Cap methyltransferase 1 (CMTR1), Chlorocebus sabaeus

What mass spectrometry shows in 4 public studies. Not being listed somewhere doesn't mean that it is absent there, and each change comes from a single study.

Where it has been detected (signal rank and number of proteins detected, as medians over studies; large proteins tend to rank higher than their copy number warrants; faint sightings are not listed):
• Vero E6 cells (Chlorocebus sabaeus with Severe acute respiratory syndrome coronavirus 2)	no. 1800 of 4400 (3 studies, 1500 to 2200)
• COS-7 cells	no. 2500 of 7900 (1 study)
• Vero E6 cells	no. 2200 of 5100 (2 studies, 1900 to 2400)